Title: Arabidopsis thaliana leaf trichomes purified by density gradient compared with trichome-depleted leaves

Trichomes were released from six-week-old Col-0 Arabidopsis rosettes by stirring the shoots with glass beads in EGTA buffer, collected by filtration and purified by sucrose density gradient centrifugation. They are compared with the leaves left behind after trichome release. Arabidopsis leaf trichomes are large, branched, non-glandular single cells with thick cell walls, and they contain few chloroplasts. An earlier, smaller trichome proteome reported sulfur metabolism and detoxification proteins as characteristic of trichomes. This study did not find those proteins strongly enriched relative to leaf.

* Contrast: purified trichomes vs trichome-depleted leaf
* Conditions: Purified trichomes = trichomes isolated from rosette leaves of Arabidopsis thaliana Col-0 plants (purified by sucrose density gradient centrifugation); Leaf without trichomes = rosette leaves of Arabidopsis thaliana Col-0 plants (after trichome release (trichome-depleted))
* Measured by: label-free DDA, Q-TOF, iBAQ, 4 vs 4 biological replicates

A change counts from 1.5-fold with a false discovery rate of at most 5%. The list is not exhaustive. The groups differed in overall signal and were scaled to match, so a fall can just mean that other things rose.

Of 711 proteins compared, 151 were higher and 116 lower in “Purified trichomes” than in “Leaf without trichomes”.

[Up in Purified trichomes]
Gene name	Protein id	Protein	Factor	Consistent replicates
SBT1.6	O49607	Subtilisin-like protease SBT1.6	29×	4/4
RPN2A	O48844	26S proteasome non-ATPase regulatory subunit 1 homolog A	24×	2/2
FLA7	Q9SJ81	Fasciclin-like arabinogalactan protein 7	22×	3/3
FIB1/FIB2	Q9FEF8	rRNA 2'-O-methyltransferase fibrillarin 1	19×	4/4
PLAT1	O65660	PLAT domain-containing protein 1	19×	4/4
At2g28720/At3g46030/At5g22880/…	Q9SI96	Histone H2B.3	17×	2/2
At1g33600	Q9FW48	Leucine-rich repeat (LRR) family protein	16×	4/4
ACA1	Q37145	Calcium-transporting ATPase 1	14×	2/2
At1g29470	Q6NPR7	Probable methyltransferase PMT24	13×	4/4
GAMMACA2	Q9C6B3	Gamma carbonic anhydrase 2, mitochondrial	13×	4/4
At5g02560	Q9LZ46	Probable histone H2A.4	11×	4/4
At4g25900	Q940G5	glucose-6-phosphate 1-epimerase	9.9×	4/4
ASPG1	Q9LS40	Protein ASPARTIC PROTEASE IN GUARD CELL 1	9.8×	4/4
CYCLASE1/CYCLASE3	Q93V74	Cyclase-like protein 1	9.1×	4/4
VHA-G1	O82628	V-type proton ATPase subunit G1	8.2×	4/4
VHA-a2	Q9SJT7	V-type proton ATPase subunit a2	8.2×	4/4
ANN2	Q9XEE2	Annexin D2	7.9×	4/4
ALPHAC-AD/ALPHA-ADR	Q8LPK4	AP-2 complex subunit alpha-2	7×	4/4
TOPTELOMERE.1	F4K7W6	Retinal-binding protein	6.5×	2/2
TPC1	Q94KI8	Two pore calcium channel protein 1	6.4×	3/3
GLPK	Q9M8L4	Glycerol kinase	6.4×	3/3
MRH10.13	Q9FNC4	HAD superfamily, subfamily IIIB acid phosphatase	6.3×	4/4
At3g02880	Q9M8T0	Probable inactive receptor kinase At3g02880	6.2×	4/4
MUF9.9	Q9FKK1	Protein transport protein Sec61 subunit beta	6.1×	2/2
PAE11	Q9FH82	Pectin acetylesterase 11	6×	4/4
PER31	Q9LHA7	Peroxidase 31	6×	4/4
BGAL2	Q9LFA6	Beta-galactosidase 2	6×	3/3
VHA-a3	Q8W4S4	V-type proton ATPase subunit a3	5.9×	4/4
At4g31340	Q8GUN1	AT4G31340 protein	5.9×	2/2
NSF	Q9M0Y8	Vesicle-fusing ATPase	5.8×	3/3
UGGT	Q0WL80	UDP-glucose:glycoprotein glucosyltransferase	5.8×	2/2
GDH2	Q38946	Glutamate dehydrogenase 2	5.6×	4/4
T12C14_60	Q9LZQ4	Carbohydrate-binding-like fold	5.6×	3/3
RABC1	O23657	Ras-related protein RABC1	5.4×	4/4
OEP163	O48528	Outer envelope pore protein 16-3, chloroplastic/mitochondrial	5.3×	4/4
RHD3	P93042	Protein ROOT HAIR DEFECTIVE 3	5.3×	2/2
At2g20420	O82662	Succinate--CoA ligase [ADP-forming] subunit beta, mitochondrial	5.1×	4/4
TOM2AH1	Q9SVU4	Tetraspanin-20	5.1×	4/4
RPL6A	Q9FZ76	Large ribosomal subunit protein eL6z	5.1×	2/2
CYS4	Q84WT8	Cysteine proteinase inhibitor 4	5×	4/4
At5g07830	Q9FF10	Heparanase-like protein 1	4.9×	2/2
ERD14	P42763	Dehydrin ERD14	4.9×	4/4
PFK1	Q9M0F9	ATP-dependent 6-phosphofructokinase 1	4.9×	4/4
At1g64330	Q9C7V7	At1g64330	4.7×	4/4
LACS8	Q9SJD4	Long chain acyl-CoA synthetase 8	4.7×	2/2
LEC	Q9LJR2	Lectin-like protein LEC	4.6×	4/4
ATNPC1-2	F4JTN1	Patched family protein	4.4×	4/4
SBT1.7	O65351	Subtilisin-like protease SBT1.7	4.2×	4/4
MORF8	Q9LKA5	Multiple organellar RNA editing factor 8, chloroplastic/mitochondrial	4.2×	2/2
GRXS15	Q8LBK6	Monothiol glutaredoxin-S15, mitochondrial	4.1×	2/2
At5g66420	Q9FJZ7	AT5G66420 protein	4.1×	4/4
AVP1	P31414	Pyrophosphate-energized vacuolar membrane proton pump 1	4×	4/4
VLN4	O65570	Villin-4	4×	2/2
RGP1	Q9SRT9	UDP-arabinopyranose mutase 1	4×	4/4
NCER2	Q304B9	Neutral ceramidase 2	3.9×	2/2
TWD40-2	F4KIH8	Transducin/WD40 repeat-like superfamily protein	3.8×	2/2
At4g26390	O65595	Probable pyruvate kinase, cytosolic isozyme	3.8×	4/4
RPS9B	Q9LXG1	Small ribosomal subunit protein uS4z	3.8×	3/3
DRP1A	P42697	Phragmoplastin DRP1A	3.8×	3/3
CCT6A/CCT6B	Q9M888	T-complex protein 1 subunit zeta 1	3.8×	2/2
FLA2	Q9SU13	Fasciclin-like arabinogalactan protein 2	3.8×	4/4
VHA-E1	Q39258	V-type proton ATPase subunit E1	3.7×	4/4
At5g61970	Q9FH46	Signal recognition particle subunit SRP68	3.7×	2/2
XTH24	P24806	Xyloglucan endotransglucosylase/hydrolase protein 24	3.6×	3/3
RTNLB5/RTNLB6	O82352	Reticulon-like protein B5	3.5×	2/2
BCCP1	Q42533	Biotin carboxyl carrier protein of acetyl-CoA carboxylase 1, chloroplastic	3.5×	3/3
SEC	Q8RWJ5	SecY protein transport family protein	3.5×	3/3
ATS3B	Q6NPM5	Embryo-specific protein ATS3B	3.5×	3/3
UPL2/UPL1	Q8H0T4	E3 ubiquitin-protein ligase UPL2	3.5×	2/2
At3g59020	F4J738	Importin beta-like SAD2 homolog	3.5×	2/2
At1g52360	Q9C827	Coatomer subunit beta'-2	3.4×	4/4
CYC1-1	Q9LK29	Cytochrome c1 1, heme protein, mitochondrial	3.4×	3/3
ECH	Q8LEK2	Golgi apparatus membrane protein-like protein ECHIDNA	3.4×	2/2
PDC2	Q9FFT4	Pyruvate decarboxylase 2	3.4×	4/4
CYP73A5	P92994	Trans-cinnamate 4-monooxygenase	3.2×	2/2
VSR4/VSR3	Q56ZQ3	Vacuolar-sorting receptor 4	3.2×	3/3
At3g26720	P94078	Alpha-mannosidase At3g26720	3.1×	4/4
SAP1	Q9ZVS5	Eukaryotic aspartyl protease family protein	3.1×	3/3
RPN3A	Q9LNU4	26S proteasome non-ATPase regulatory subunit 3 homolog A	3.1×	4/4
HSP70-4	Q9LHA8	Heat shock 70 kDa protein 4	3.1×	3/3
F22O6_120	Q9SVD1	At3g52500	3.1×	4/4
CGR2	Q9M2Y6	Probable pectin methylesterase CGR2	3×	3/3
PP2AA1	Q38845	Serine/threonine-protein phosphatase 2A 65 kDa regulatory subunit A alpha isoform	3×	2/2
RGP2	Q9LFW1	UDP-arabinopyranose mutase 2	3×	4/4
DRP2B	Q9LQ55	Dynamin-2B	2.9×	4/4
RABG3F	Q9LS94	Ras-related protein RABG3f	2.9×	2/2
At3g15980	Q8L828	Coatomer subunit beta'-3	2.9×	3/3
VLN2	O81644	Villin-2	2.8×	4/4
RPN1A	Q9SIV2	26S proteasome non-ATPase regulatory subunit 2 homolog A	2.8×	2/2
RABA2C/RABA2B	Q96283	Ras-related protein RABA2c	2.7×	4/4
LON1	P93655	Lon protease homolog 1, mitochondrial	2.7×	2/2
VHA-A	O23654	V-type proton ATPase catalytic subunit A	2.7×	4/4
At3g13860	Q93ZM7	Chaperonin CPN60-like 2, mitochondrial	2.6×	3/3
At2g21390	Q9SJT9	Coatomer subunit alpha-2	2.6×	4/4
VPS26B/VPS26A	Q9T091	Vacuolar protein sorting-associated protein 26B	2.6×	4/4
NSP1/NSP4	Q9SDM9	Thiohydroximate-O-sulfate sulfur/sulfate-lyase (nitrile-forming) NSP1	2.5×	2/2
GGT1	Q8VYW6	Glutathione hydrolase 1	2.5×	4/4
HXK1	Q42525	Hexokinase-1	2.4×	4/4
PME3	O49006	Pectinesterase/pectinesterase inhibitor 3	2.4×	4/4
UGD3	Q9LF33	UDP-glucose 6-dehydrogenase 3	2.4×	4/4
IMPA1	Q96321	Importin subunit alpha-1	2.3×	3/3
At2g33220/MEE4	O49313	NADH dehydrogenase [ubiquinone] 1 alpha subcomplex subunit 13-B	2.2×	4/4
At5g11560	F4JXW9	ER membrane protein complex subunit 1	2.2×	3/3
CRK10/CRK15/CRK34	Q8GYA4	Cysteine-rich receptor-like protein kinase 10	2.2×	3/3
MIRO1	Q8RXF8	Mitochondrial Rho GTPase 1	1.9×	3/3

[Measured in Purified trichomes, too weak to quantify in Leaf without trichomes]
Gene	Accession	Description	Replicates detected
LTP1	Q42589	Non-specific lipid-transfer protein 1	4/4
COPT5	Q93VM8	Copper transporter 5	4/4
At5g38940	Q9FMA8	Germin-like protein subfamily 1 member 11	4/4
PME35	Q9LYT5	Probable pectinesterase/pectinesterase inhibitor 35	4/4
SSL12	P94111	Protein STRICTOSIDINE SYNTHASE-LIKE 12	4/4
At1g17620	Q9LNP3	At1g17620/F11A6_23	4/4
At2g20760/At3g51890	Q9SKU1	Clathrin light chain 1	4/4
At4g22485	A8MRQ5	Bifunctional inhibitor/lipid-transfer protein/seed storage 2S albumin superfamily protein	4/4
MAGL6	O80627	Alpha/beta-Hydrolases superfamily protein	4/4
At1g64710	Q8VZ49	Alcohol dehydrogenase-like 4	4/4
PME32/PME44	Q9LXK7	Probable pectinesterase/pectinesterase inhibitor 32	4/4
At4g28780	Q9SVU5	GDSL esterase/lipase At4g28780	4/4
At1g74010	Q9C9C2	strictosidine synthase	4/4
TET8	Q8S8Q6	Tetraspanin-8	4/4
At1g80170	Q94AJ5	Probable polygalacturonase At1g80170	4/4
PER70	Q9FMI7	Peroxidase 70	4/4
SSL9	Q9M1J6	Protein STRICTOSIDINE SYNTHASE-LIKE 9	4/4
YIP4B/YIP4A	Q93VH1	Protein YIP4b	4/4
FLA16	Q8RWC5	Fasciclin-like arabinogalactan protein 16	4/4
TMN12	F4JRE0	Transmembrane 9 superfamily member 12	4/4
SYP122	Q9SVC2	Syntaxin-122	4/4
At2g15320	Q9SHU4	Leucine-rich repeat (LRR) family protein	4/4
MCO15.13	F4K3D8	glucan endo-1,3-beta-D-glucosidase	4/4
STP1	P23586	Sugar transport protein 1	4/4
RLP51	Q9SN38	Receptor-like protein 51	4/4
TBL38	Q8VY22	Protein trichome birefringence-like 38	4/4
MSR1	Q9LU40	Protein MANNAN SYNTHESIS-RELATED 1	4/4
SBT1.8	Q9ZUF6	Subtilisin-like protease SBT1.8	4/4
FAD-OXR	Q9SUC6	Berberine bridge enzyme-like 22	4/4
F21O3.3	Q9SRT4	glucan endo-1,3-beta-D-glucosidase	4/4
TMN11	Q9FYQ8	Transmembrane 9 superfamily member 11	4/4
T22E16.90	Q9M2T6	glucan endo-1,3-beta-D-glucosidase	4/4
TMN3/TMN2	Q9ZPS7	Transmembrane 9 superfamily member 3	4/4
CYP71B7	Q96514	Cytochrome P450 71B7	4/4
ACT2	Q96292	Actin-2	4/4
LACS1	O22898	Long chain acyl-CoA synthetase 1	4/4
SSL3	Q8VWF6	Protein STRICTOSIDINE SYNTHASE-LIKE 3	4/4
ADNT1	O04619	Mitochondrial adenine nucleotide transporter ADNT1	4/4
GAE6	Q9LIS3	UDP-glucuronate 4-epimerase 6	4/4
DRG3	Q9SVA6	Developmentally-regulated G-protein 3	4/4
KOR	Q38890	Endoglucanase 25	4/4
DRP2A	Q9SE83	Dynamin-2A	4/4
BGAL5	Q9MAJ7	Beta-galactosidase 5	4/4
ACA8	Q9LF79	Calcium-transporting ATPase 8, plasma membrane-type	4/4
RH53	Q9LUW5	DEAD-box ATP-dependent RNA helicase 53, mitochondrial	4/4
At2g22795	F4IKG5	Uncharacterized protein	4/4

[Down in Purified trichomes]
Gene	Protein id	Protein	Factor	Consistent replicates
RBCS-1B	P10796	Ribulose bisphosphate carboxylase small subunit 1B, chloroplastic	110×	3/3
psbB	P56777	Photosystem II CP47 reaction center protein	72×	4/4
atpB	P19366	ATP synthase subunit beta, chloroplastic	59×	3/3
CSP41B	Q9SA52	Chloroplast stem-loop binding protein of 41 kDa b, chloroplastic	58×	3/3
LFNR1	Q9FKW6	Ferredoxin--NADP reductase, leaf isozyme 1, chloroplastic	56×	2/2
PSBP1	Q42029	Oxygen-evolving enhancer protein 2-1, chloroplastic	54×	3/3
LHCB6	Q9LMQ2	Chlorophyll a-b binding protein, chloroplastic	48×	3/3
LHCA4	P27521	Chlorophyll a-b binding protein 4, chloroplastic	46×	4/4
ATPD	Q9SSS9	ATP synthase subunit delta, chloroplastic	41×	3/3
PSBO2	Q9S841	Oxygen-evolving enhancer protein 1-2, chloroplastic	37×	2/2
LHCB5	Q9XF89	Chlorophyll a-b binding protein CP26, chloroplastic	36×	3/3
psaA	P56766	Photosystem I P700 chlorophyll a apoprotein A1	34×	3/3
PSAF	Q9SHE8	Photosystem I reaction center subunit III, chloroplastic	32×	3/3
petB	P56773	Cytochrome b6	31×	2/2
GAPB	P25857	Glyceraldehyde-3-phosphate dehydrogenase GAPB, chloroplastic	31×	4/4
PRXIIE	Q949U7	Peroxiredoxin-2E, chloroplastic	30×	3/3
rbcL	O03042	Ribulose bisphosphate carboxylase large chain	30×	4/4
At1g32060	P25697	Phosphoribulokinase, chloroplastic	30×	2/2
LHCB4.1	Q07473	Chlorophyll a-b binding protein CP29.1, chloroplastic	28×	3/3
CAS	Q9FN48	Calcium sensing receptor, chloroplastic	28×	2/2
CPN60A1	P21238	Chaperonin 60 subunit alpha 1, chloroplastic	24×	4/4
At1g56190	P50318	Phosphoglycerate kinase 2, chloroplastic	24×	2/2
RCA	P10896	Ribulose bisphosphate carboxylase/oxygenase activase, chloroplastic	24×	4/4
CPN20	O65282	20 kDa chaperonin, chloroplastic	22×	4/4
RBCS-1A	P10795	Ribulose bisphosphate carboxylase small subunit 1A, chloroplastic	21×	3/3
FBA2	Q944G9	Fructose-bisphosphate aldolase 2, chloroplastic	21×	3/3
PAP1	O81439	Probable plastid-lipid-associated protein 1, chloroplastic	19×	3/3
TGG1	P37702	Myrosinase 1	18×	4/4
TL29	P82281	Thylakoid lumenal 29 kDa protein, chloroplastic	18×	3/3
petA	P56771	Cytochrome f	17×	4/4
CURT1A	O04616	Protein CURVATURE THYLAKOID 1A, chloroplastic	17×	2/2
LHCA2	Q9SYW8	Photosystem I chlorophyll a/b-binding protein 2, chloroplastic	15×	2/2
CYP38	Q9SSA5	Peptidyl-prolyl cis-trans isomerase CYP38, chloroplastic	14×	3/3
CICDH	Q9SRZ6	Cytosolic isocitrate dehydrogenase [NADP]	14×	3/3
TIM	Q9SKP6	Triosephosphate isomerase, chloroplastic	14×	3/3
CAT3	Q42547	Catalase-3	14×	4/4
TUFA	P17745	Elongation factor Tu, chloroplastic	13×	4/4
APXS	Q42592	L-ascorbate peroxidase S, chloroplastic/mitochondrial	13×	2/2
HCF136	O82660	Photosystem II stability/assembly factor HCF136, chloroplastic	12×	3/3
APX1	Q05431	L-ascorbate peroxidase 1, cytosolic	11×	4/4
At1g54780	Q9ZVL6	UPF0603 protein At1g54780, chloroplastic	11×	2/2
GAPA1	P25856	Glyceraldehyde-3-phosphate dehydrogenase GAPA1, chloroplastic	11×	2/2
psbD	P56761	Photosystem II D2 protein	11×	2/2
PSBS	Q9XF91	Photosystem II 22 kDa protein, chloroplastic	11×	4/4
psaD1/PSAD2	Q9S7H1	Photosystem I reaction center subunit II-1, chloroplastic	11×	4/4
TKL-1	Q8RWV0	Transketolase-1, chloroplastic	11×	3/3
At3g47520	Q9SN86	Malate dehydrogenase, chloroplastic	11×	4/4
PRXQ	Q9LU86	Peroxiredoxin Q, chloroplastic	10×	4/4
psaB	P56767	Photosystem I P700 chlorophyll a apoprotein A2	10×	2/2
PSBQ2	Q41932	Oxygen-evolving enhancer protein 3-2, chloroplastic	9.9×	4/4
DHAR1	Q9FWR4	Glutathione S-transferase DHAR1, mitochondrial	9.5×	2/2
RPL1	Q9LY66	Large ribosomal subunit protein uL1c	9.1×	2/2
RPI3	Q9S726	Probable ribose-5-phosphate isomerase 3, chloroplastic	8.9×	4/4
psbC	P56778	Photosystem II CP43 reaction center protein	8.7×	4/4
At1g57720	Q9FVT2	Probable elongation factor 1-gamma 2	8.3×	3/3
NDPK2	O64903	Nucleoside diphosphate kinase II, chloroplastic	7.9×	2/2
T12E18_90	Q9M2U7	AT3g54400/T12E18_90	7.6×	2/2
BCA1	P27140	Beta carbonic anhydrase 1, chloroplastic	7.4×	3/3
PPC2	Q5GM68	Phosphoenolpyruvate carboxylase 2	7.4×	2/2
GSTU19	Q9ZRW8	Glutathione S-transferase U19	6.9×	3/3
LTA2	Q9SQI8	Dihydrolipoyllysine-residue acetyltransferase component 4 of pyruvate dehydrogenase complex, chloroplastic	6.9×	2/2
PGK1	Q9LD57	Phosphoglycerate kinase 1, chloroplastic	6.9×	3/3
GSH1	P46309	Glutamate--cysteine ligase, chloroplastic	6.8×	2/2
GLN2	Q43127	Glutamine synthetase, chloroplastic/mitochondrial	6.3×	3/3
F26G5_50	Q9LXQ2	At3g44100	6.2×	2/2
At1g13930	Q9XI93	Nodulin-related protein 2	6×	3/3
MDAR5	P92947	Monodehydroascorbate reductase, chloroplastic/mitochondrial	5.7×	3/3
PAP3	O82291	Probable plastid-lipid-associated protein 3, chloroplastic	5.7×	3/3
RER4	Q94CJ5	Protein RETICULATA-RELATED 4, chloroplastic	5.6×	2/2
CYSC1	Q9S757	Bifunctional L-3-cyanoalanine synthase/cysteine synthase C1, mitochondrial	5.6×	2/2
GSTF10	P42761	Glutathione S-transferase F10	5.6×	2/2
THFS	Q9SPK5	Formate--tetrahydrofolate ligase	5.6×	3/3
TIC110	Q8LPR9	Protein TIC110, chloroplastic	5.5×	2/2
CLPP5	Q9S834	ATP-dependent Clp protease proteolytic subunit 5, chloroplastic	5.5×	2/2
PMM	O80840	Phosphomannomutase	5.3×	2/2
TIP1-2	Q41963	Aquaporin TIP1-2	5.3×	3/3
PRXIIB	Q9XEX2	Peroxiredoxin-2B	5.2×	2/2
GER3	P94072	Germin-like protein subfamily 3 member 3	5.1×	3/3
RBG7	Q03250	Glycine-rich RNA-binding protein 7	4.8×	3/3
At2g17340	Q949P3	Damage-control phosphatase At2g17340	4.8×	2/2
MS1	O50008	5-methyltetrahydropteroyltriglutamate--homocysteine methyltransferase 1	4.8×	4/4
PSBQ1	Q9XFT3	Oxygen-evolving enhancer protein 3-1, chloroplastic	4.7×	4/4
UGP2	Q9M9P3	UTP--glucose-1-phosphate uridylyltransferase 2	4.7×	4/4
PRF1	Q42449	Profilin-1	4.6×	2/2
GSTF2	P46422	Glutathione S-transferase F2	4.5×	4/4
TUBA3/TUBA5	Q56WH1	Tubulin alpha-3 chain	4.4×	3/3
BOU	Q93XM7	Mitochondrial carnitine/acylcarnitine carrier-like protein	4.2×	3/3
HSP90-5	Q9SIF2	Heat shock protein 90-5, chloroplastic	4.1×	2/2
GRF9	Q96299	14-3-3-like protein GF14 mu	4.1×	3/3
NIT1	P32961	Nitrilase 1	4.1×	3/3
MDAR1	Q9LFA3	Monodehydroascorbate reductase 1, peroxisomal	4.1×	3/3
At4g23670	Q9SUR0	AT4G23670 protein	4×	2/2
PER12	Q96520	Peroxidase 12	4×	2/2
RIDA	Q94JQ4	Reactive Intermediate Deaminase A, chloroplastic	4×	3/3
PATL2	Q56ZI2	Patellin-2	3.8×	3/3
TCTP1	P31265	Translationally-controlled tumor protein 1	3.6×	4/4
GRF6/GRF8	P48349	14-3-3-like protein G-BOX factor 14 lambda	3.4×	3/3
HSP70-3	O65719	Heat shock 70 kDa protein 3	3.4×	4/4
ACO2	Q94A28	Aconitate hydratase 2, mitochondrial	3.3×	4/4
ENO2	P25696	Bifunctional enolase 2/transcriptional activator	3.3×	4/4
TPP2	F4JVN6	Tripeptidyl-peptidase 2	3.2×	4/4
FOLD2	Q9LHH7	Bifunctional protein FolD 2	3.2×	2/2
GSTF8	Q96266	Glutathione S-transferase F8, chloroplastic	3.1×	4/4
G6PD5	Q9LK23	Glucose-6-phosphate 1-dehydrogenase 5, cytoplasmic	3.1×	3/3
At3g17020	Q9LSP5	AT3g17020/K14A17_14	3×	3/3
At5g19510	Q9SCX3	Elongation factor 1-beta 2	3×	3/3
At1g33590	A0A1P8AWX3	Leucine-rich repeat (LRR) family protein	2.9×	4/4
RPP2A	P51407	Large ribosomal subunit protein P2z	2.7×	3/3
ALATS	P36428	Alanine--tRNA ligase	2.7×	3/3
GPX1	P52032	Phospholipid hydroperoxide glutathione peroxidase 1, chloroplastic	2.6×	3/3
LAP1	P30184	Leucine aminopeptidase 1	2.6×	4/4
RPSaA	Q08682	Small ribosomal subunit protein uS2z	2.5×	3/3
UBA1	P93028	Ubiquitin-activating enzyme E1 1	2.5×	4/4
PGK3	Q9SAJ4	Phosphoglycerate kinase 3, cytosolic	2.5×	4/4
THRRS	O04630	Threonine--tRNA ligase, mitochondrial 1	2.4×	2/2
At1g09640	O04487	Probable elongation factor 1-gamma 1	2.2×	3/3

Proteins higher in trichomes include cell wall-modifying enzymes (pectinesterases 35 and 32, pectin acetylesterase 11, beta-galactosidase 2), several V-type proton ATPase subunits, clathrin and AP-2 trafficking components, and strictosidine synthase-like proteins, which were detected only in trichomes. The proteins lower in trichomes are mostly chloroplast proteins, many of them in photosynthesis and the Calvin cycle, as expected for a cell type with few chloroplasts. Trichomes were soaked and stirred in buffer for a long time before collection, so soluble proteins may be under-represented relative to wall and membrane proteins.